# Metabolites in the liver of young male C57BL/6N mice measured by GC-TOF mass spectrometry

Livers were taken from young male C57BL/6N mice, under 15 months old, as part of a cross-sectional study of aging across the mouse lifespan. The mice were perfused before collection, and the tissue was flash frozen. Small molecules were extracted with an acetonitrile, isopropanol and water mix, chemically derivatized, and measured by gas chromatography time-of-flight mass spectrometry. This method mainly captures sugars, amino acids, organic acids, fatty acids and sterols.

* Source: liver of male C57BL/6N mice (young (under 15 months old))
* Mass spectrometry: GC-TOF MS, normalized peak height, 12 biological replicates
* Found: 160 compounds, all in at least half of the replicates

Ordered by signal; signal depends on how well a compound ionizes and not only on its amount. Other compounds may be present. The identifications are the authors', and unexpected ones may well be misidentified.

1. Alanine
2. Glucose
3. Pyroglutamic acid
4. Cholesterol
5. Mannose
6. Stearic acid
7. Lactic acid
8. Urea
9. Glycine
10. Phosphate
11. Leucine
12. Valine
13. Glycerol
14. Taurine
15. Serine
16. Proline
17. Nicotinamide
18. Glutamic acid
19. Palmitic acid
20. Inosine
21. Isoleucine
22. Tyrosine
23. Maltotriose
24. Ribose
25. Hypoxanthine
26. Pyrophosphate
27. Threonine
28. Aspartic acid
29. Phenylalanine
30. Hexuronic acid
31. Malic acid
32. Dehydroascorbic acid
33. myo-Inositol
34. Uridine
35. Fumaric acid
36. Citric acid
37. Ornithine
38. Lysine
39. Fructose
40. Arachidonic acid
41. N-Acetylhexosamine
42. Histidine
43. Methionine
44. Tryptophan
45. Oleic acid
46. Glucose 6-phosphate
47. Sorbitol
48. Linoleic acid
49. Ethanolamine
50. Xanthine
51. Linolenic acid
52. Fructose 6-phosphate
53. Glutathione
54. MG 18:1
55. Aminomalonic acid
56. 2,5-Dihydroxypyrazine
57. N-Methylalanine
58. AMP
59. Inosine monophosphate
60. Cellobiose
61. 3-Hydroxybutyric acid
62. Glucose 1-phosphate
63. Glutamine
64. Pelargonic acid
65. 2-Hydroxybutyric acid
66. Xylitol
67. Heptadecanoic acid
68. Glycerol 3-phosphate
69. Lactose
70. Uracil
71. beta-Alanine
72. Lauric acid
73. Arachidic acid
74. Creatinine
75. Trehalose
76. Ribitol
77. Asparagine
78. Phenylethylamine
79. Pyruvic acid
80. Allantoic acid
81. Gondoic acid
82. Xylulose
83. Adenosine
84. Palmitoleic acid
85. N-Acetylmannosamine
86. 1,5-Anhydroglucitol
87. beta-Sitosterol
88. UDP-N-acetylglucosamine
89. Ascorbic acid
90. Shikimic acid
91. alpha-Tocopherol
92. Myristic acid
93. Docosahexaenoic acid
94. Lyxose
95. Xylose
96. Hexose 6-phosphate
97. Cysteine
98. N-Acetylglutamic acid
99. Squalene
100. Adenine
101. Lactitol
102. N-Acetylgalactosamine
103. Arabitol
104. Cysteinylglycine
105. 6-Phosphogluconic acid
106. Xylonolactone
107. Phosphoethanolamine
108. Dihydroxyacetone
109. Benzoic acid
110. Behenic acid
111. Threitol or Erythritol
112. Ribose 5-phosphate
113. 2-Oxobutanoic acid
114. Xanthosine
115. Ribonic acid
116. Gly-Pro
117. MG 18:0
118. MG 16:0
119. trans-4-Hydroxyproline
120. 2-Aminoadipic acid
121. Hexitol
122. Fructose 1-phosphate
123. Sulfuric acid
124. Guanosine
125. 2-Hydroxyglutaric acid
126. Glycolic acid
127. Glycerol 3-galactoside
128. 3-Aminoisobutyric acid
129. Parabanic acid
130. Gluconic acid
131. UDP-glucuronic acid
132. Galactonic acid
133. Isomaltose
134. Dihydrocholesterol
135. Inositol 4-phosphate
136. Ribulose 5-phosphate
137. Lactamide
138. Spermidine
139. Capric acid
140. 5-Methoxytryptamine
141. Oleamide
142. Succinic semialdehyde
143. 5-Aminovaleric acid
144. Pantothenic acid
145. Pipecolic acid
146. Succinic acid
147. Threonic acid
148. 2-Oxoglutaric acid
149. 4-Hydroxybutyric acid
150. Sucrose
151. Orotic acid
152. 4-Hydroxyhippuric acid
153. Octadecanol
154. 3-Phosphoglyceric acid
155. Glutaric acid
156. Oxalic acid
157. Homoserine
158. Uric acid
159. N-Acetylaspartic acid
160. Galactose 6-phosphate

Glucose ranks high, and the glycogen-derived sugar maltotriose is also detected, in keeping with the liver's role in storing and releasing glucose. Alanine, a major gluconeogenic substrate carried to the liver, is the top-ranked compound, and urea and ornithine from the urea cycle are both detected. Peak heights in this kind of assay depend on how well each compound derivatizes and ionizes, so ranks across different compound classes are only a rough guide to true amounts.